# Protein content of the crude synaptosomal fraction from postnatal day 7 mouse frontal cortex (rows 1–301 of 3011)

Frontal cortex from wild-type mice at postnatal day 7 was homogenized. A crude synaptosomal pellet was prepared with a commercial synaptic protein extraction reagent and analysed by label-free mass spectrometry. In the first postnatal week, synapses are forming rapidly in the mouse cortex.

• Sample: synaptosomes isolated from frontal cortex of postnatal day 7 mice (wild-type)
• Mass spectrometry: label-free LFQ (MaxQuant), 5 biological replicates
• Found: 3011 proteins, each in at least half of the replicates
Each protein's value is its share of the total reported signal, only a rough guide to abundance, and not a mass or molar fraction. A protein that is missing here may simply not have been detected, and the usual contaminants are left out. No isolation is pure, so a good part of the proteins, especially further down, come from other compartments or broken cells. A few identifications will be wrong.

1. Tubulin beta-5 chain (Tubb5) [P99024] — 2.2%
2. Actin, alpha skeletal muscle (Acta1/Actc1/Acta2/…) [P68134] — 2%
3. Tubulin beta-2B chain (Tubb2b) [Q9CWF2] — 1.6%
4. Tubulin beta-2A chain (Tubb2a) [Q7TMM9] — 1.5%
5. Elongation factor 1-alpha 1 (Eef1a1) [P10126] — 1.1%
6. Actin, cytoplasmic 2 (Actg1) [P63260] — 1.1%
7. Dihydropyrimidinase-related protein 2 (Dpysl2) [O08553] — 1.1%
8. 14-3-3 protein zeta/delta (Ywhaz) [P63101] — 1%
9. Tubulin beta-3 chain (Tubb3) [Q9ERD7] — 0.97%
10. Dihydropyrimidinase-related protein 3 (Dpysl3) [Q62188] — 0.91%
11. Peptidyl-prolyl cis-trans isomerase A (Ppia) [P17742] — 0.89%
12. Cofilin-1 (Cfl1) [P18760] — 0.84%
13. Glyceraldehyde-3-phosphate dehydrogenase (Gapdh) [P16858] — 0.83%
14. ATP synthase F(1) complex catalytic subunit beta, mitochondrial (Atp5f1b) [P56480] — 0.76%
15. Fatty acid-binding protein, brain (Fabp7) [P51880] — 0.71%
16. 14-3-3 protein gamma (Ywhag) [P61982] — 0.7%
17. Sodium/potassium-transporting ATPase subunit beta-1 (Atp1b1) [P14094] — 0.61%
18. ATP synthase F(1) complex subunit alpha, mitochondrial (Atp5f1a) [Q03265] — 0.61%
19. Dihydropyrimidinase-related protein 5 (Dpysl5) [Q9EQF6] — 0.6%
20. Heat shock cognate 71 kDa protein (Hspa8) [P63017] — 0.58%
21. Ubiquitin-ribosomal protein eS31 fusion protein (Rps27a) [P62983] — 0.56%
22. Non-selective voltage-gated ion channel VDAC1 (Vdac1) [Q60932] — 0.56%
23. Ubiquitin carboxyl-terminal hydrolase isozyme L1 (Uchl1) [Q9R0P9] — 0.56%
24. Brain acid soluble protein 1 (Basp1) [Q91XV3] — 0.55%
25. Malate dehydrogenase, mitochondrial (Mdh2) [P08249] — 0.55%
26. Asparagine synthetase [glutamine-hydrolyzing] (Asns) [Q61024] — 0.55%
27. Fructose-bisphosphate aldolase A (Aldoa) [P05064] — 0.54%
28. Tubulin alpha-1A chain (Tuba1a/Tuba3a) [P68369] — 0.53%
29. Phosphatidylethanolamine-binding protein 1 (Pebp1) [P70296] — 0.46%
30. ADP/ATP translocase 1 (Slc25a4) [P48962] — 0.41%
31. Microtubule-associated protein 1B (Map1b) [P14873] — 0.39%
32. Creatine kinase B-type (Ckb) [Q04447] — 0.38%
33. Guanine nucleotide-binding protein G(I)/G(S)/G(T) subunit beta-1 (Gnb1) [P62874] — 0.36%
34. Sodium/potassium-transporting ATPase subunit alpha-3 (Atp1a3) [Q6PIC6] — 0.35%
35. Solute carrier family 25 member 3 (Slc25a3) [Q8VEM8] — 0.35%
36. 14-3-3 protein eta (Ywhah) [P68510] — 0.33%
37. Cytochrome c oxidase subunit 2 (Mtco2) [P00405] — 0.3%
38. Citrate synthase, mitochondrial (Cs) [Q9CZU6] — 0.29%
39. Serine/threonine-protein phosphatase 2A 65 kDa regulatory subunit A alpha isoform (Ppp2r1a) [Q76MZ3] — 0.27%
40. Syntaxin-binding protein 1 (Stxbp1) [O08599] — 0.27%
41. 14-3-3 protein epsilon (Ywhae) [P62259] — 0.26%
42. Peroxiredoxin-2 (Prdx2) [Q61171] — 0.26%
43. Neuromodulin (Gap43) [P06837] — 0.26%
44. Alpha-enolase (Eno1) [P17182] — 0.26%
45. Acetyl-CoA acetyltransferase, mitochondrial (Acat1) [Q8QZT1] — 0.25%
46. Tubulin beta-4A chain (Tubb4a) [Q9D6F9] — 0.25%
47. Fascin (Fscn1) [Q61553] — 0.24%
48. Calcium/calmodulin-dependent protein kinase type II subunit beta (Camk2b) [P28652] — 0.24%
49. Heat shock protein HSP 90-beta (Hsp90ab1) [P11499] — 0.24%
50. Peroxiredoxin-1 (Prdx1) [P35700] — 0.23%
51. Non-selective voltage-gated ion channel VDAC3 (Vdac3) [Q60931] — 0.23%
52. Triosephosphate isomerase (Tpi1) [P17751] — 0.23%
53. Malate dehydrogenase, cytoplasmic (Mdh1) [P14152] — 0.23%
54. Phosphoglycerate mutase 1 (Pgam1) [Q9DBJ1] — 0.23%
55. Excitatory amino acid transporter 1 (Slc1a3) [P56564] — 0.22%
56. Reticulon-4 (Rtn4) [Q99P72] — 0.22%
57. ADP/ATP translocase 2 (Slc25a5) [P51881] — 0.22%
58. 14-3-3 protein beta/alpha (Ywhab) [Q9CQV8] — 0.22%
59. Pyruvate kinase PKM (Pkm) [P52480] — 0.22%
60. Small ribosomal subunit protein eS25 (Rps25) [P62852] — 0.22%
61. 14-3-3 protein theta (Ywhaq) [P68254] — 0.22%
62. Cytochrome b-c1 complex subunit 2, mitochondrial (Uqcrc2) [Q9DB77] — 0.22%
63. Profilin-2 (Pfn2) [Q9JJV2] — 0.21%
64. V-type proton ATPase subunit B, brain isoform (Atp6v1b2) [P62814] — 0.21%
65. Aconitate hydratase, mitochondrial (Aco2) [Q99KI0] — 0.21%
66. Guanine nucleotide-binding protein G(I)/G(S)/G(T) subunit beta-2 (Gnb2) [P62880] — 0.21%
67. Succinyl-CoA:3-ketoacid coenzyme A transferase 1, mitochondrial (Oxct1) [Q9D0K2] — 0.2%
68. Clathrin heavy chain 1 (Cltc) [Q68FD5] — 0.2%
69. Cytochrome c oxidase subunit 6B1 (Cox6b1) [P56391] — 0.2%
70. Thy-1 membrane glycoprotein (Thy1) [P01831] — 0.2%
71. Stathmin (Stmn1) [P54227] — 0.19%
72. Heat shock protein HSP 90-alpha (Hsp90aa1) [P07901] — 0.19%
73. Rab GDP dissociation inhibitor alpha (Gdi1) [P50396] — 0.19%
74. Large ribosomal subunit protein uL2 (Rpl8) [P62918] — 0.19%
75. Small ribosomal subunit protein uS12 (Rps23) [P62267] — 0.18%
76. Ubiquitin-like modifier-activating enzyme 1 (Uba1) [Q02053] — 0.18%
77. Elongation factor 2 (Eef2) [P58252] — 0.18%
78. Large ribosomal subunit protein uL10 (Rplp0) [P14869] — 0.18%
79. Phosphoglycerate kinase 1 (Pgk1) [P09411] — 0.18%
80. Aspartate aminotransferase, mitochondrial (Got2) [P05202] — 0.18%
81. 60 kDa heat shock protein, mitochondrial (Hspd1) [P63038] — 0.18%
82. Abl interactor 1 (Abi1) [Q8CBW3] — 0.17%
83. Small ribosomal subunit protein uS2 (Rpsa) [P14206] — 0.17%
84. Fatty acid-binding protein 5 (Fabp5) [Q05816] — 0.17%
85. Ras-related protein Rab-3D (Rab3d) [P35276] — 0.17%
86. Calnexin (Canx) [P35564] — 0.17%
87. Transitional endoplasmic reticulum ATPase (Vcp) [Q01853] — 0.17%
88. Albumin (Alb) [P07724] — 0.17%
89. Rho GDP-dissociation inhibitor 1 (Arhgdia) [Q99PT1] — 0.17%
90. L-lactate dehydrogenase A chain (Ldha) [P06151] — 0.17%
91. V-type proton ATPase catalytic subunit A (Atp6v1a) [P50516] — 0.17%
92. Large ribosomal subunit protein eL22 (Rpl22) [P67984] — 0.17%
93. Large ribosomal subunit protein eL8 (Rpl7a) [P12970] — 0.17%
94. 10 kDa heat shock protein, mitochondrial (Hspe1) [Q64433] — 0.16%
95. Y-box-binding protein 1 (Ybx1) [P62960] — 0.16%
96. Elongation factor 1-gamma (Eef1g) [Q9D8N0] — 0.16%
97. Septin-11 (Septin11) [Q8C1B7] — 0.16%
98. Peptidyl-prolyl cis-trans isomerase FKBP1A (Fkbp1a) [P26883] — 0.16%
99. Contactin-1 (Cntn1) [P12960] — 0.16%
100. Fatty acid synthase (Fasn) [P19096] — 0.16%
101. Spectrin beta chain, non-erythrocytic 1 (Sptbn1) [Q62261] — 0.15%
102. Small ribosomal subunit protein eS8 (Rps8) [P62242] — 0.15%
103. ATP synthase peripheral stalk subunit OSCP, mitochondrial (Atp5po) [Q9DB20] — 0.15%
104. Cysteine-rich protein 2 (Crip2) [Q9DCT8] — 0.15%
105. Protein disulfide-isomerase A3 (Pdia3) [P27773] — 0.15%
106. T-complex protein 1 subunit beta (Cct2) [P80314] — 0.15%
107. Sodium- and chloride-dependent GABA transporter 1 (Slc6a1) [P31648] — 0.15%
108. Ubiquitin carboxyl-terminal hydrolase 7 (Usp7) [Q6A4J8] — 0.15%
109. Peroxiredoxin-5, mitochondrial (Prdx5) [P99029] — 0.15%
110. Cytosolic acyl coenzyme A thioester hydrolase (Acot7) [Q91V12] — 0.15%
111. T-complex protein 1 subunit gamma (Cct3) [P80318] — 0.14%
112. Small ribosomal subunit protein eS26 (Rps26) [P62855] — 0.14%
113. Glutamate dehydrogenase 1, mitochondrial (Glud1) [P26443] — 0.14%
114. Thioredoxin (Txn) [P10639] — 0.14%
115. Cytochrome c oxidase subunit 6C (Cox6c) [Q9CPQ1] — 0.14%
116. Cytochrome c oxidase subunit 4 isoform 1, mitochondrial (Cox4i1) [P19783] — 0.14%
117. Large ribosomal subunit protein uL23 (Rpl23a) [P62751] — 0.14%
118. Isocitrate dehydrogenase [NAD] subunit alpha, mitochondrial (Idh3a) [Q9D6R2] — 0.14%
119. Endoplasmic reticulum chaperone BiP (Hspa5) [P20029] — 0.14%
120. Microtubule-associated protein RP/EB family member 1 (Mapre1) [Q61166] — 0.14%
121. Exportin-2 (Cse1l) [Q9ERK4] — 0.14%
122. Microtubule-associated protein 2 (Map2) [P20357] — 0.14%
123. Cytochrome c oxidase subunit NDUFA4 (Ndufa4) [Q62425] — 0.14%
124. Large ribosomal subunit protein eL30 (Rpl30) [P62889] — 0.14%
125. ADP-ribosylation factor 3 (Arf3/Arf1) [P61205] — 0.14%
126. Small ribosomal subunit protein uS13 (Rps18) [P62270] — 0.14%
127. Calreticulin (Calr) [P14211] — 0.14%
128. Large ribosomal subunit protein uL5 (Rpl11) [Q9CXW4] — 0.14%
129. Ras-related C3 botulinum toxin substrate 1 (Rac1) [P63001] — 0.14%
130. T-complex protein 1 subunit eta (Cct7) [P80313] — 0.14%
131. D-beta-hydroxybutyrate dehydrogenase, mitochondrial (Bdh1) [Q80XN0] — 0.13%
132. Cytochrome b-c1 complex subunit 1, mitochondrial (Uqcrc1) [Q9CZ13] — 0.13%
133. T-complex protein 1 subunit theta (Cct8) [P42932] — 0.13%
134. Sodium/potassium-transporting ATPase subunit beta-2 (Atp1b2) [P14231] — 0.13%
135. Prohibitin-2 (Phb2) [O35129] — 0.13%
136. ATP synthase F(0) complex subunit f, mitochondrial (Atp5mf) [P56135] — 0.13%
137. Dynamin-2 (Dnm2) [P39054] — 0.13%
138. Glutamine synthetase (Glul) [P15105] — 0.13%
139. Synaptotagmin-1 (Syt1) [P46096] — 0.13%
140. Destrin (Dstn) [Q9R0P5] — 0.13%
141. ATP synthase peripheral stalk subunit d, mitochondrial (Atp5pd) [Q9DCX2] — 0.13%
142. Large ribosomal subunit protein uL11 (Rpl12) [P35979] — 0.13%
143. ATP synthase F(0) complex subunit g, mitochondrial (Atp5mg) [Q9CPQ8] — 0.12%
144. Coxsackievirus and adenovirus receptor homolog (Cxadr) [P97792] — 0.12%
145. Superoxide dismutase [Cu-Zn] (Sod1) [P08228] — 0.12%
146. Lymphocyte antigen 6H (Ly6h) [Q9WUC3] — 0.12%
147. Ras-related protein Rab-14 (Rab14) [Q91V41] — 0.12%
148. Synapsin-1 (Syn1) [O88935] — 0.12%
149. Adenosine 5'-monophosphoramidase HINT1 (Hint1) [P70349] — 0.12%
150. Large ribosomal subunit protein eL14 (Rpl14) [Q9CR57] — 0.12%
151. T-complex protein 1 subunit delta (Cct4) [P80315] — 0.11%
152. ATP synthase peripheral stalk subunit b, mitochondrial (Atp5pb) [Q9CQQ7] — 0.11%
153. High mobility group protein B1 (Hmgb1) [P63158] — 0.11%
154. Small ribosomal subunit protein eS12 (Rps12) [P63323] — 0.11%
155. Cytochrome c, somatic (Cycs) [P62897] — 0.11%
156. Heterogeneous nuclear ribonucleoprotein U (Hnrnpu) [Q8VEK3] — 0.11%
157. Small ribosomal subunit protein uS3 (Rps3) [P62908] — 0.11%
158. Small ribosomal subunit protein eS7 (Rps7) [P62082] — 0.11%
159. T-complex protein 1 subunit zeta (Cct6a) [P80317] — 0.11%
160. Ras-related protein Rab-11B (Rab11b/Rab11a) [P46638] — 0.11%
161. Guanine nucleotide-binding protein G(q) subunit alpha (Gnaq) [P21279] — 0.11%
162. Spectrin beta chain (Sptbn2) [Q68FG2] — 0.11%
163. Elongation factor 1-alpha 2 (Eef1a2) [P62631] — 0.11%
164. Small ribosomal subunit protein uS11 (Rps14) [P62264] — 0.11%
165. Calcium/calmodulin-dependent protein kinase type II subunit alpha (Camk2a) [P11798] — 0.11%
166. T-complex protein 1 subunit epsilon (Cct5) [P80316] — 0.11%
167. Vesicle-fusing ATPase (Nsf) [P46460] — 0.11%
168. T-complex protein 1 subunit alpha (Tcp1) [P11983] — 0.11%
169. Large ribosomal subunit protein eL6 (Rpl6) [P47911] — 0.11%
170. Syntaxin-12 (Stx12) [Q9ER00] — 0.11%
171. ATP synthase F(1) complex subunit gamma, mitochondrial (Atp5f1c) [Q91VR2] — 0.11%
172. Synaptophysin (Syp) [Q62277] — 0.11%
173. Ras-related protein Rab-2A (Rab2a) [P53994] — 0.11%
174. Syntaxin-1B (Stx1b) [P61264] — 0.11%
175. Ras-related protein Rab-3A (Rab3a) [P63011] — 0.11%
176. Small ribosomal subunit protein uS9 (Rps16) [P14131] — 0.11%
177. Thioredoxin-dependent peroxide reductase, mitochondrial (Prdx3) [P20108] — 0.11%
178. Pyruvate dehydrogenase E1 component subunit alpha, somatic form, mitochondrial (Pdha1) [P35486] — 0.11%
179. Large ribosomal subunit protein eL21 (Rpl21) [O09167] — 0.11%
180. Small ribosomal subunit protein uS17 (Rps11) [P62281] — 0.1%
181. Creatine kinase U-type, mitochondrial (Ckmt1) [P30275] — 0.1%
182. Large ribosomal subunit protein uL14 (Rpl23) [P62830] — 0.1%
183. Alpha-synuclein (Snca) [O55042] — 0.1%
184. Actin-related protein 3 (Actr3) [Q99JY9] — 0.1%
185. Endoplasmin (Hsp90b1) [P08113] — 0.1%
186. Elongation factor 1-beta (Eef1b) [O70251] — 0.1%
187. Small ubiquitin-related modifier 2 (Sumo2/Sumo3) [P61957] — 0.1%, detected in 4 of 5
188. Transketolase (Tkt) [P40142] — 0.1%
189. Small ribosomal subunit protein eS1 (Rps3a) [P97351] — 0.1%
190. Nucleoside diphosphate kinase B (Nme2) [Q01768] — 0.1%
191. Translationally-controlled tumor protein (Tpt1) [P63028] — 0.1%
192. Isocitrate dehydrogenase [NADP] cytoplasmic (Idh1) [O88844] — 0.1%
193. Sodium/potassium-transporting ATPase subunit alpha-1 (Atp1a1) [Q8VDN2] — 0.1%
194. Large ribosomal subunit protein eL18 (Rpl18) [P35980] — 0.1%
195. Small ribosomal subunit protein uS7 (Rps5) [P97461] — 0.1%
196. Large ribosomal subunit protein uL4 (Rpl4) [Q9D8E6] — 0.1%
197. Synaptosomal-associated protein 25 (Snap25) [P60879] — 0.099%
198. Septin-7 (Septin7) [O55131] — 0.098%
199. Ras-related protein Rab-7a (Rab7a) [P51150] — 0.098%
200. ATP synthase F(0) complex subunit e, mitochondrial (Atp5me) [Q06185] — 0.096%
201. Intermembrane lipid transfer protein VPS13A (Vps13a) [Q5H8C4] — 0.096%
202. cAMP-dependent protein kinase type II-beta regulatory subunit (Prkar2b) [P31324] — 0.096%
203. Histone H4 (H4c1) [P62806] — 0.095%
204. Succinate dehydrogenase [ubiquinone] flavoprotein subunit, mitochondrial (Sdha) [Q8K2B3] — 0.095%
205. Small ribosomal subunit protein eS4 (Rps4x) [P62702] — 0.094%
206. Adenylyl cyclase-associated protein 1 (Cap1) [P40124] — 0.094%
207. Large ribosomal subunit protein uL15 (Rpl27a) [P14115] — 0.094%
208. Large ribosomal subunit protein uL30 (Rpl7) [P14148] — 0.094%
209. Neuroplastin (Nptn) [P97300] — 0.094%
210. Neuronal growth regulator 1 (Negr1) [Q80Z24] — 0.094%
211. Neuronal membrane glycoprotein M6-a (Gpm6a) [P35802] — 0.094%
212. Actin-related protein 2/3 complex subunit 1A (Arpc1a) [Q9R0Q6] — 0.094%
213. Actin-related protein 2/3 complex subunit 4 (Arpc4) [P59999] — 0.093%
214. Small ribosomal subunit protein RACK1 (Rack1) [P68040] — 0.093%
215. Pyruvate dehydrogenase E1 component subunit beta, mitochondrial (Pdhb) [Q9D051] — 0.093%
216. Cytochrome b-c1 complex subunit 9 (Uqcr10) [Q8R1I1] — 0.093%
217. Beta-synuclein (Sncb) [Q91ZZ3] — 0.092%
218. Rab GDP dissociation inhibitor beta (Gdi2) [Q61598] — 0.091%
219. Poly(rC)-binding protein 1 (Pcbp1) [P60335] — 0.091%
220. Alpha-centractin (Actr1a) [P61164] — 0.091%
221. Large ribosomal subunit protein eL20 (Rpl18a) [P62717] — 0.091%
222. Protein phosphatase 3 catalytic subunit alpha (Ppp3ca) [P63328] — 0.09%
223. Hexokinase-1 (Hk1) [P17710] — 0.09%
224. Cytoplasmic dynein 1 heavy chain 1 (Dync1h1) [Q9JHU4] — 0.089%
225. Profilin-1 (Pfn1) [P62962] — 0.089%
226. Syndecan-3 (Sdc3) [Q64519] — 0.089%
227. Limbic system-associated membrane protein (Lsamp) [Q8BLK3] — 0.089%
228. Neural cell adhesion molecule L1 (L1cam) [P11627] — 0.088%
229. Myristoylated alanine-rich C-kinase substrate (Marcks) [P26645] — 0.088%
230. Ribosomal protein (Rpl10a) [A0A3B2WDD2] — 0.088%
231. Small ribosomal subunit protein eS17 (Rps17) [P63276] — 0.088%
232. Protein disulfide-isomerase A6 (Pdia6) [Q922R8] — 0.087%
233. Proliferation-associated protein 2G4 (Pa2g4) [P50580] — 0.087%
234. Acetyl-CoA acetyltransferase, cytosolic (Acat2) [Q8CAY6] — 0.086%
235. AP-2 complex subunit beta (Ap2b1) [Q9DBG3] — 0.086%
236. Clathrin coat assembly protein AP180 (Snap91) [Q61548] — 0.085%
237. ATP-citrate synthase (Acly) [Q91V92] — 0.084%
238. AP-2 complex subunit mu (Ap2m1) [P84091] — 0.084%
239. Large ribosomal subunit protein uL3 (Rpl3) [P27659] — 0.084%
240. Glycogen synthase kinase-3 beta (Gsk3b) [Q9WV60] — 0.084%
241. Large ribosomal subunit protein eL31 (Rpl31) [P62900] — 0.083%
242. Large ribosomal subunit protein uL13 (Rpl13a) [P19253] — 0.083%
243. Hsc70-interacting protein (St13) [Q99L47] — 0.082%
244. Rho-related GTP-binding protein RhoB (Rhob) [P62746] — 0.082%
245. Small ribosomal subunit protein eS6 (Rps6) [P62754] — 0.082%
246. Cell adhesion molecule 3 (Cadm3) [Q99N28] — 0.082%
247. Large ribosomal subunit protein uL18 (Rpl5) [P47962] — 0.081%
248. CB1 cannabinoid receptor-interacting protein 1 (Cnrip1) [Q5M8N0] — 0.081%
249. Microtubule-associated protein 1 light chain 3 alpha (Map1lc3a) [Q91VR7] — 0.081%
250. Coronin-1A (Coro1a) [O89053] — 0.081%
251. Glutathione S-transferase P 1 (Gstp1/Gstp2) [P19157] — 0.081%
252. Ras-related C3 botulinum toxin substrate 3 (Rac3) [P60764] — 0.081%
253. G protein-regulated inducer of neurite outgrowth 1 (Gprin1) [Q3UNH4] — 0.081%
254. Ubiquitin carboxyl-terminal hydrolase 5 (Usp5) [P56399] — 0.081%
255. CaM kinase-like vesicle-associated protein (Camkv) [Q3UHL1] — 0.081%
256. Nucleoside diphosphate kinase A (Nme1) [P15532] — 0.081%
257. Fructose-bisphosphate aldolase C (Aldoc) [P05063] — 0.08%
258. Eukaryotic initiation factor 4A-I (Eif4a1) [P60843] — 0.08%
259. Prostaglandin E synthase 3 (Ptges3) [Q9R0Q7] — 0.08%
260. Stress-70 protein, mitochondrial (Hspa9) [P38647] — 0.08%
261. Amino acid transporter heavy chain SLC3A2 (Slc3a2) [P10852] — 0.08%
262. Parkinson disease protein 7 homolog (Park7) [Q99LX0] — 0.079%
263. L-lactate dehydrogenase B chain (Ldhb) [P16125] — 0.079%
264. Proteasome subunit alpha type-5 (Psma5) [Q9Z2U1] — 0.079%
265. Glycerol-3-phosphate dehydrogenase, mitochondrial (Gpd2) [Q64521] — 0.079%
266. Small ribosomal subunit protein uS5 (Rps2) [P25444] — 0.079%
267. Prohibitin 1 (Phb1) [P67778] — 0.078%
268. Neuronal membrane glycoprotein M6-b (Gpm6b) [P35803] — 0.078%
269. Methylmalonyl-CoA mutase, mitochondrial (Mmut) [P16332] — 0.078%
270. Mitochondrial fission 1 protein (Fis1) [Q9CQ92] — 0.078%
271. Syntaxin-1A (Stx1a) [O35526] — 0.077%
272. Superoxide dismutase [Mn], mitochondrial (Sod2) [P09671] — 0.077%
273. Dihydropyrimidinase-related protein 1 (Crmp1) [Q6P1J1] — 0.077%
274. Glucose-6-phosphate isomerase (Gpi) [P06745] — 0.076%
275. Small ribosomal subunit protein uS10 (Rps20) [P60867] — 0.076%
276. Guanine nucleotide-binding protein G(o) subunit alpha (Gnao1) [P18872] — 0.075%
277. Actin-related protein 2/3 complex subunit 5 (Arpc5) [Q9CPW4] — 0.075%
278. Polyadenylate-binding protein 1 (Pabpc1) [P29341] — 0.074%
279. Large ribosomal subunit protein uL22 (Rpl17) [Q9CPR4] — 0.074%
280. Vesicle-associated membrane protein 2 (Vamp2) [P63044] — 0.074%
281. Secretory carrier-associated membrane protein 1 (Scamp1) [Q8K021] — 0.073%
282. NADH dehydrogenase [ubiquinone] 1 alpha subcomplex subunit 6 (Ndufa6) [Q9CQZ5] — 0.073%
283. Large ribosomal subunit protein eL13 (Rpl13) [P47963] — 0.073%
284. Ras-related protein Ral-A (Rala) [P63321] — 0.073%
285. Small ribosomal subunit protein eS19 (Rps19) [Q9CZX8] — 0.073%
286. WD repeat-containing protein 1 (Wdr1) [O88342] — 0.072%
287. Plasma membrane calcium-transporting ATPase 1 (Atp2b1) [G5E829] — 0.072%
288. Guanine nucleotide-binding protein G(i) subunit alpha-2 (Gnai2) [P08752] — 0.072%
289. Dihydrolipoyl dehydrogenase, mitochondrial (Dld) [O08749] — 0.071%
290. Synapsin-2 (Syn2) [Q64332] — 0.069%
291. GTP-binding nuclear protein Ran (Ran) [P62827] — 0.069%
292. SERPINE1 mRNA-binding protein 1 (Serbp1) [Q9CY58] — 0.069%
293. Sarcoplasmic/endoplasmic reticulum calcium ATPase 2 (Atp2a2) [O55143] — 0.069%
294. Cytochrome b-c1 complex subunit Rieske, mitochondrial (Uqcrfs1) [Q9CR68] — 0.068%
295. Small ribosomal subunit protein uS15 (Rps13) [P62301] — 0.068%
296. OX-2 membrane glycoprotein (Cd200) [O54901] — 0.068%
297. Peroxiredoxin-4 (Prdx4) [O08807] — 0.068%
298. Platelet-activating factor acetylhydrolase IB subunit beta (Pafah1b1) [P63005] — 0.068%
299. Electrogenic aspartate/glutamate antiporter SLC25A12, mitochondrial (Slc25a12) [Q8BH59] — 0.068%
300. Large ribosomal subunit protein P2 (Rplp2) [P99027] — 0.067%
301. Dihydropyrimidinase-related protein 4 (Dpysl4) [O35098] — 0.067%

Tubulins and the collapsin response mediator proteins (Dpysl2, Dpysl3, Dpysl5) are still very abundant, reflecting ongoing axon growth. They sit alongside the growth-cone protein Gap43, the neuronal Na+/K+-ATPase alpha-3 subunit and the release machinery protein Munc18-1 (Stxbp1).